Saccharomyces cerevisiae LIP2 (Octanoyltransferase, mitochondrial)

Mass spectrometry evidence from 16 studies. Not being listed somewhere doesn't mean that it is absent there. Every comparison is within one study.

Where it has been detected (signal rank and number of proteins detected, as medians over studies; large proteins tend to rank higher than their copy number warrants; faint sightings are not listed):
• cultured cells [#2300 of 3900 (12 studies, middle half 2100 to 2600)]

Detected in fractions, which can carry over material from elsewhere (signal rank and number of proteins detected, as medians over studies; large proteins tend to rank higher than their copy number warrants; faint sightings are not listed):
• cultured cells, mitochondria [#450 of 2100 (2 studies, 430 to 470)]

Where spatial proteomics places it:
• mitochondrion [yeast cells]

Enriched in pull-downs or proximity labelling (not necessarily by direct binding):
• GFP-Trap pull-downs from baker's yeast cells | Pwp2-GFP pull-down vs GFP alone, both with b2-DHFR clogger induced | quantified only in Pwp2 clogger (n=4)